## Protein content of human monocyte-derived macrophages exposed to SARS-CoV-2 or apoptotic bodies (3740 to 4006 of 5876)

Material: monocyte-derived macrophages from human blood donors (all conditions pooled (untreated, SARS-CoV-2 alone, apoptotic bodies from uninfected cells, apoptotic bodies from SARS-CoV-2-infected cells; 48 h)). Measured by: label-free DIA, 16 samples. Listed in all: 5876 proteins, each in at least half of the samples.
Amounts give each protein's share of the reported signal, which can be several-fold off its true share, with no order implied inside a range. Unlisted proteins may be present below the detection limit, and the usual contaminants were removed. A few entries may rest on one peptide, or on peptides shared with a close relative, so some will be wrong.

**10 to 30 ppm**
* AACS (Acetoacetyl-CoA synthetase) [Q86V21]
* AAR2 (Protein AAR2 homolog) [Q9Y312]
* ABCC4 (ATP-binding cassette sub-family C member 4) [O15439]
* ACYP2 (Acylphosphatase-2) [P14621]
* AGAP3 (Arf-GAP with GTPase, ANK repeat and PH domain-containing protein 3) [Q96P47]
* AGO2 (Protein argonaute-2) [Q9UKV8]
* AGPAT4 (1-acyl-sn-glycerol-3-phosphate acyltransferase delta) [Q9NRZ5]
* AGPAT5 (1-acyl-sn-glycerol-3-phosphate acyltransferase epsilon) [Q9NUQ2]
* ALG9 (Alpha-1,2-mannosyltransferase ALG9) [Q9H6U8]
* ALOX15B (Polyunsaturated fatty acid lipoxygenase ALOX15B) [O15296]
* ANAPC7 (Anaphase-promoting complex subunit 7) [Q9UJX3]
* ANKRD13A (Ankyrin repeat domain-containing protein 13A) [Q8IZ07]
* APAF1 (Apoptotic protease-activating factor 1) [O14727]
* AQR (RNA helicase aquarius) [O60306]
* ARHGAP10 (Rho GTPase-activating protein 10) [A1A4S6]
* ARHGAP5 (Rho GTPase-activating protein 5) [Q13017]
* ARHGEF18 (Rho guanine nucleotide exchange factor 18) [Q6ZSZ5]
* ARIH2 (E3 ubiquitin-protein ligase ARIH2) [O95376]
* ARMCX4 (Armadillo repeat-containing X-linked protein 4) [Q5H9R4]
* ATG4A (Cysteine protease ATG4A) [Q8WYN0]
* ATL1 (Atlastin-1) [Q8WXF7]
* ATP1A2 (Sodium/potassium-transporting ATPase subunit alpha-2) [P50993]
* ATP7A (Copper-transporting ATPase 1) [Q04656]
* ATPAF2 (ATP synthase mitochondrial F1 complex assembly factor 2) [Q8N5M1]
* B4GALT1 (Beta-1,4-galactosyltransferase 1) [P15291]
* BACH1 (Transcription regulator protein BACH1) [O14867]
* BCAP29 (B-cell receptor-associated protein 29) [Q9UHQ4]
* BCKDHB (2-oxoisovalerate dehydrogenase subunit beta, mitochondrial) [P21953]
* BCL10 (B-cell lymphoma/leukemia 10) [O95999]
* BLOC1S2 (Biogenesis of lysosome-related organelles complex 1 subunit 2) [Q6QNY1]
* BLOC1S4 (Biogenesis of lysosome-related organelles complex 1 subunit 4) [Q9NUP1]
* BRAT1 (Integrator complex assembly factor BRAT1) [Q6PJG6]
* BTN2A1 (Butyrophilin subfamily 2 member A1) [Q7KYR7]
* BYSL (Bystin) [Q13895]
* C11orf68 (UPF0696 protein C11orf68) [Q9H3H3]
* C1QB (Complement C1q subcomponent subunit B) [P02746]
* C1R (Complement C1r subcomponent) [P00736]
* C1S (Complement C1s subcomponent) [P09871]
* CARHSP1 (Calcium-regulated heat-stable protein 1) [Q9Y2V2]
* CCNYL1 (Cyclin-Y-like protein 1) [Q8N7R7]
* CCPG1 (Cell cycle progression protein 1) [Q9ULG6]
* CD109 (CD109 antigen) [Q6YHK3]
* CD151 (CD151 antigen) [P48509]
* CD46 (Membrane cofactor protein) [P15529]
* CDC16 (Cell division cycle protein 16 homolog) [Q13042]
* CDC27 (Cell division cycle protein 27 homolog) [P30260]
* CDK1 (Cyclin-dependent kinase 1) [P06493]
* CELF1 (CUGBP Elav-like family member 1) [Q92879]
* CFAP20 (Cilia- and flagella-associated protein 20) [Q9Y6A4]
* CFHR1 (Complement factor H-related protein 1) [Q03591]
* CHCHD2P9 (Putative coiled-coil-helix-coiled-coil-helix domain-containing protein CHCHD2P9, mitochondrial) [Q5T1J5]
* CHKA (Choline kinase alpha) [P35790]
* CHRAC1 (Chromatin accessibility complex protein 1) [Q9NRG0]
* CISD1 (CDGSH iron-sulfur domain-containing protein 1) [Q9NZ45]
* CLEC12A (C-type lectin domain family 12 member A) [Q5QGZ9]
* CMTM7 (CKLF-like MARVEL transmembrane domain-containing protein 7) [Q96FZ5]
* CNOT10 (CCR4-NOT transcription complex subunit 10) [Q9H9A5]
* CNOT9 (CCR4-NOT transcription complex subunit 9) [Q92600]
* COPS7B (COP9 signalosome complex subunit 7b) [Q9H9Q2]
* COQ8B (Atypical kinase COQ8B, mitochondrial) [Q96D53]
* CPN2 (Carboxypeptidase N subunit 2) [P22792]
* CPSF1 (Cleavage and polyadenylation specificity factor subunit 1) [Q10570]
* CPSF3 (Cleavage and polyadenylation specificity factor subunit 3) [Q9UKF6]
* CSGALNACT2 (Chondroitin sulfate N-acetylgalactosaminyltransferase 2) [Q8N6G5]
* CSNK1G3 (Casein kinase I isoform gamma-3) [Q9Y6M4]
* CST4 (Cystatin-S) [P01036]
* CTDP1 (RNA polymerase II subunit A C-terminal domain phosphatase) [Q9Y5B0]
* DCK (Deoxycytidine kinase) [P27707]
* DERPC (Decreased expression in renal and prostate cancer protein) [P0CG12]
* DHRSX (Polyprenol dehydrogenase) [Q8N5I4]
* DHX29 (ATP-dependent RNA helicase DHX29) [Q7Z478]
* DNAJB2 (DnaJ homolog subfamily B member 2) [P25686]
* DNAJC1 (DnaJ homolog subfamily C member 1) [Q96KC8]
* DNASE1 (Deoxyribonuclease-1) [P24855]
* DYM (Dymeclin) [Q7RTS9]
* ECI2 (Enoyl-CoA delta isomerase 2) [O75521]
* EEFSEC (Selenocysteine-specific elongation factor) [P57772]
* EIF4EBP1 (Eukaryotic translation initiation factor 4E-binding protein 1) [Q13541]
* EMILIN2 (EMILIN-2) [Q9BXX0]
* ENPP4 (Bis(5'-adenosyl)-triphosphatase ENPP4) [Q9Y6X5]
* EPS8 (Epidermal growth factor receptor kinase substrate 8) [Q12929]
* ERAL1 (GTPase Era, mitochondrial) [O75616]
* ERG28 (Ergosterol biosynthetic protein 28 homolog) [Q9UKR5]
* EXOSC6 (Exosome complex component MTR3) [Q5RKV6]
* EXOSC7 (Exosome complex component RRP42) [Q15024]
* EXOSC9 (Exosome complex component RRP45) [Q06265]
* FAM20B (Glycosaminoglycan xylosylkinase) [O75063]
* FAM20C (Extracellular serine/threonine protein kinase FAM20C) [Q8IXL6]
* FASTKD2 (FAST kinase domain-containing protein 2, mitochondrial) [Q9NYY8]
* FBXL15 (F-box/LRR-repeat protein 15) [Q9H469]
* FBXO6 (F-box only protein 6) [Q9NRD1]
* FBXO7 (F-box only protein 7) [Q9Y3I1]
* FCGR3A (Low affinity immunoglobulin gamma Fc region receptor III-A) [P08637]
* FGGY (FGGY carbohydrate kinase domain-containing protein) [Q96C11]
* FNTB (Protein farnesyltransferase subunit beta) [P49356]
* FOCAD (Focadhesin) [Q5VW36]
* FPGS (Folylpolyglutamate synthase, mitochondrial) [Q05932]
* GADD45GIP1 (Large ribosomal subunit protein mL64) [Q8TAE8]
* GCC2 (GRIP and coiled-coil domain-containing protein 2) [Q8IWJ2]
* GID8 (Glucose-induced degradation protein 8 homolog) [Q9NWU2]
* GIPC1 (PDZ domain-containing protein GIPC1) [O14908]
* GIPC3 (PDZ domain-containing protein GIPC3) [Q8TF64]
* GLMP (Glycosylated lysosomal membrane protein) [Q8WWB7]
* GLT8D1 (Glycosyltransferase 8 domain-containing protein 1) [Q68CQ7]
* GNA15 (Guanine nucleotide-binding protein subunit alpha-15) [P30679]
* GNPAT (Dihydroxyacetone phosphate acyltransferase) [O15228]
* GOLGA1 (Golgin subfamily A member 1) [Q92805]
* GPHN (Gephyrin) [Q9NQX3]
* GTF2E1 (General transcription factor IIE subunit 1) [P29083]
* HARS2 (Histidine--tRNA ligase, mitochondrial) [P49590]
* HDHD3 (Haloacid dehalogenase-like hydrolase domain-containing protein 3) [Q9BSH5]
* HNRNPLL (Heterogeneous nuclear ribonucleoprotein L-like) [Q8WVV9]
* HPS5 (BLOC-2 complex member HPS5) [Q9UPZ3]
* HSPA13 (Heat shock 70 kDa protein 13) [P48723]
* IFIT1 (Antiviral innate immune response effector IFIT1) [P09914]
* IL12B (Interleukin-12 subunit beta) [P29460]
* JPT2 (Jupiter microtubule associated homolog 2) [Q9H910]
* KCMF1 (E3 ubiquitin-protein ligase KCMF1) [Q9P0J7]
* KCNN4 (Intermediate conductance calcium-activated potassium channel protein 4) [O15554]
* KIAA0513 (Uncharacterized protein KIAA0513) [O60268]
* KRIT1 (Krev interaction trapped protein 1) [O00522]
* LAGE3 (EKC/KEOPS complex subunit LAGE3) [Q14657]
* LARP4 (La-related protein 4) [Q71RC2]
* LEMD3 (Inner nuclear membrane protein Man1) [Q9Y2U8]
* LEO1 (RNA polymerase-associated protein LEO1) [Q8WVC0]
* LIG4 (DNA ligase 4) [P49917]
* LILRA5 (Leukocyte immunoglobulin-like receptor subfamily A member 5) [A6NI73]
* LY75 (Lymphocyte antigen 75) [O60449]
* MANBA (Beta-mannosidase) [O00462]
* MARCHF5 (E3 ubiquitin-protein ligase MARCHF5) [Q9NX47]
* MARCKS (Myristoylated alanine-rich C-kinase substrate) [P29966]
* MARS2 (Methionine--tRNA ligase, mitochondrial) [Q96GW9]
* MELTF (Melanotransferrin) [P08582]
* METTL13 (eEF1A lysine and N-terminal methyltransferase) [Q8N6R0]
* METTL26 (Methyltransferase-like 26) [Q96S19]
* METTL9 (Protein-L-histidine N-pros-methyltransferase) [Q9H1A3]
* MFN1 (Mitofusin-1) [Q8IWA4]
* MFSD8 (Major facilitator superfamily domain-containing protein 8) [Q8NHS3]
* MICALL2 (MICAL-like protein 2) [Q8IY33]
* MIX23 (Protein MIX23) [Q4VC31]
* MLST8 (Target of rapamycin complex subunit LST8) [Q9BVC4]
* MON1B (Vacuolar fusion protein MON1 homolog B) [Q7L1V2]
* MRC2 (C-type mannose receptor 2) [Q9UBG0]
* MRPL11 (Large ribosomal subunit protein uL11m) [Q9Y3B7]
* MRPL17 (Large ribosomal subunit protein bL17m) [Q9NRX2]
* MRPL21 (Large ribosomal subunit protein bL21m) [Q7Z2W9]
* MRPL47 (Large ribosomal subunit protein uL29m) [Q9HD33]
* MT-ND2 (NADH-ubiquinone oxidoreductase chain 2) [P03891]
* MTHFD1L (Monofunctional C1-tetrahydrofolate synthase, mitochondrial) [Q6UB35]
* MTMR3 (Phosphatidylinositol-3,5-bisphosphate 3-phosphatase MTMR3) [Q13615]
* MYH10 (Myosin-10) [P35580]
* NAA16 (N-alpha-acetyltransferase 16, NatA auxiliary subunit) [Q6N069]
* NAIP (Baculoviral IAP repeat-containing protein 1) [Q13075]
* NARS2 (Asparaginyl-tRNA synthetase) [Q96I59]
* NDE1 (Nuclear distribution protein nudE homolog 1) [Q9NXR1]
* NDUFAF7 (Protein arginine methyltransferase NDUFAF7, mitochondrial) [Q7L592]
* NECTIN2 (Nectin-2) [Q92692]
* NFKB2 (Nuclear factor NF-kappa-B p100 subunit) [Q00653]
* NFKBIB (NF-kappa-B inhibitor beta) [Q15653]
* NOMO3 (BOS complex subunit NOMO3) [P69849]
* NUDT12 (NAD-capped RNA hydrolase NUDT12) [Q9BQG2]
* NUP50 (Nuclear pore complex protein Nup50) [Q9UKX7]
* OAS1 (2'-5'-oligoadenylate synthase 1) [P00973]
* OPA3 (Optic atrophy 3 protein) [Q9H6K4]
* OSTC (Oligosaccharyltransferase complex subunit OSTC) [Q9NRP0]
* OXSM (3-oxoacyl-[acyl-carrier-protein] synthase, mitochondrial) [Q9NWU1]
* PARP10 (Protein mono-ADP-ribosyltransferase PARP10) [Q53GL7]
* PCF11 (Pre-mRNA cleavage complex 2 protein Pcf11) [O94913]
* PCID2 (PCI domain-containing protein 2) [Q5JVF3]
* PCTP (Phosphatidylcholine transfer protein) [Q9UKL6]
* PDCL (Phosducin-like protein) [Q13371]
* PDE4DIP (Myomegalin) [Q5VU43]
* PDIA5 (Protein disulfide-isomerase A5) [Q14554]
* PDPR (Pyruvate dehydrogenase phosphatase regulatory subunit, mitochondrial) [Q8NCN5]
* PI4K2B (Phosphatidylinositol 4-kinase type 2-beta) [Q8TCG2]
* PI4KB (Phosphatidylinositol 4-kinase beta) [Q9UBF8]
* PIN4 (Peptidyl-prolyl cis-trans isomerase NIMA-interacting 4) [Q9Y237]
* PIP4K2B (Phosphatidylinositol 5-phosphate 4-kinase type-2 beta) [P78356]
* PIP4P1 (Type 1 phosphatidylinositol 4,5-bisphosphate 4-phosphatase) [Q86T03]
* POGLUT3 (Protein O-glucosyltransferase 3) [Q7Z4H8]
* PON2 (Serum paraoxonase/arylesterase 2) [Q15165]
* PPP6R2 (Serine/threonine-protein phosphatase 6 regulatory subunit 2) [O75170]
* PRAF2 (PRA1 family protein 2) [O60831]
* PRPS1 (Ribose-phosphate pyrophosphokinase 1) [P60891]
* PSMG3 (Proteasome assembly chaperone 3) [Q9BT73]
* PTCD3 (Small ribosomal subunit protein mS39) [Q96EY7]
* PTDSS2 (Phosphatidylserine synthase 2) [Q9BVG9]
* PTGDS (Prostaglandin-H2 D-isomerase) [P41222]
* PTGR3 (Prostaglandin reductase 3) [Q8N4Q0]
* PTPN9 (Tyrosine-protein phosphatase non-receptor type 9) [P43378]
* RAB24 (Ras-related protein Rab-24) [Q969Q5]
* RAB2B (Ras-related protein Rab-2B) [Q8WUD1]
* RABGAP1L (Rab GTPase-activating protein 1-like) [Q5R372]
* RALGAPB (Ral GTPase-activating protein subunit beta) [Q86X10]
* RANBP9 (Ran-binding protein 9) [Q96S59]
* RAVER1 (Ribonucleoprotein PTB-binding 1) [Q8IY67]
* RBM17 (Splicing factor 45) [Q96I25]
* RELCH (RAB11-binding protein RELCH) [Q9P260]
* RGS10 (Regulator of G-protein signaling 10) [O43665]
* RIGI (Antiviral innate immune response receptor RIG-I) [O95786]
* RMDN2 (Regulator of microtubule dynamics protein 2) [Q96LZ7]
* RNASE2 (Non-secretory ribonuclease) [P10153]
* RNF121 (E3 ubiquitin ligase RNF121) [Q9H920]
* RNF123 (E3 ubiquitin-protein ligase RNF123) [Q5XPI4]
* RPL36AL (Ribosomal protein eL42-like) [Q969Q0]
* RPTOR (Regulatory-associated protein of mTOR) [Q8N122]
* S1PR4 (Sphingosine 1-phosphate receptor 4) [O95977]
* SCFD2 (Sec1 family domain-containing protein 2) [Q8WU76]
* SEC61G (Protein transport protein Sec61 subunit gamma) [P60059]
* SLC25A35 (Solute carrier family 25 member 35) [Q3KQZ1]
* SLC25A46 (Mitochondrial outer membrane protein SLC25A46) [Q96AG3]
* SLC36A1 (Proton-coupled amino acid transporter 1) [Q7Z2H8]
* SLC39A7 (Zinc transporter SLC39A7) [Q92504]
* SLC5A6 (Sodium-dependent multivitamin transporter) [Q9Y289]
* SLC66A3 (Solute carrier family 66 member 3) [Q8N755]
* SMARCB1 (SWI/SNF-related matrix-associated actin-dependent regulator of chromatin subfamily B member 1) [Q12824]
* SMARCC2 (SWI/SNF complex subunit SMARCC2) [Q8TAQ2]
* SMC4 (Structural maintenance of chromosomes protein 4) [Q9NTJ3]
* SMN1 (Survival motor neuron protein) [Q16637]
* SNRNP40 (U5 small nuclear ribonucleoprotein 40 kDa protein) [Q96DI7]
* SREK1 (Splicing regulatory glutamine/lysine-rich protein 1) [Q8WXA9]
* SSU72 (RNA polymerase II subunit A C-terminal domain phosphatase SSU72) [Q9NP77]
* STAT5B (Signal transducer and activator of transcription 5B) [P51692]
* STAU1 (Double-stranded RNA-binding protein Staufen homolog 1) [O95793]
* SYS1 (Protein SYS1 homolog) [Q8N2H4]
* TANK (TRAF family member-associated NF-kappa-B activator) [Q92844]
* TAPT1 (Transmembrane anterior posterior transformation protein 1 homolog) [Q6NXT6]
* TBC1D10A (TBC1 domain family member 10A) [Q9BXI6]
* TBL3 (Transducin beta-like protein 3) [Q12788]
* TCEA1 (Transcription elongation factor A protein 1) [P23193]
* TELO2 (Telomere length regulation protein TEL2 homolog) [Q9Y4R8]
* TGOLN2 (Trans-Golgi network integral membrane protein 2) [O43493]
* TIMM8B (Mitochondrial import inner membrane translocase subunit Tim8 B) [Q9Y5J9]
* TJAP1 (Tight junction-associated protein 1) [Q5JTD0]
* TM7SF3 (Transmembrane 7 superfamily member 3) [Q9NS93]
* TMEM184C (Transmembrane protein 184C) [Q9NVA4]
* TMEM41A (Transmembrane protein 41A) [Q96HV5]
* TMEM41B (Transmembrane protein 41B) [Q5BJD5]
* TMEM70 (Transmembrane protein 70, mitochondrial) [Q9BUB7]
* TNFAIP8 (Tumor necrosis factor alpha-induced protein 8) [O95379]
* TOR1B (Torsin-1B) [O14657]
* TP53BP1 (TP53-binding protein 1) [Q12888]
* TPM1 (Tropomyosin alpha-1 chain) [P09493]
* TPRKB (EKC/KEOPS complex subunit TPRKB) [Q9Y3C4]
* TREM2 (Triggering receptor expressed on myeloid cells 2) [Q9NZC2]
* TRIP6 (Thyroid receptor-interacting protein 6) [Q15654]
* TSPAN14 (Tetraspanin-14) [Q8NG11]
* TTC19 (Tetratricopeptide repeat protein 19, mitochondrial) [Q6DKK2]
* TTC5 (Tetratricopeptide repeat protein 5) [Q8N0Z6]
* TUSC2 (Tumor suppressor candidate 2) [O75896]
* TVP23C (Golgi apparatus membrane protein TVP23 homolog C) [Q96ET8]
* UBAC1 (Ubiquitin-associated domain-containing protein 1) [Q9BSL1]
* UBFD1 (Ubiquitin domain-containing protein UBFD1) [O14562]
* UBQLN2 (Ubiquilin-2) [Q9UHD9]
* UBR1 (E3 ubiquitin-protein ligase UBR1) [Q8IWV7]
* VKORC1 (Vitamin K epoxide reductase complex subunit 1) [Q9BQB6]
* VTI1A (Vesicle transport through interaction with t-SNAREs homolog 1A) [Q96AJ9]
* WDR41 (WD repeat-containing protein 41) [Q9HAD4]
* XPNPEP3 (Xaa-Pro aminopeptidase 3) [Q9NQH7]
* XPO5 (Exportin-5) [Q9HAV4]
* XRN1 (5'-3' exoribonuclease 1) [Q8IZH2]
* ZC3H7A (Zinc finger CCCH domain-containing protein 7A) [Q8IWR0]
* ZDHHC6 (Palmitoyltransferase ZDHHC6) [Q9H6R6]
* ZFPL1 (Zinc finger protein-like 1) [O95159]
* ZFYVE1 (Zinc finger FYVE domain-containing protein 1) [Q9HBF4]
* ZNF185 (Zinc finger protein 185) [O15231]
* ZNHIT2 (Zinc finger HIT domain-containing protein 2) [Q9UHR6]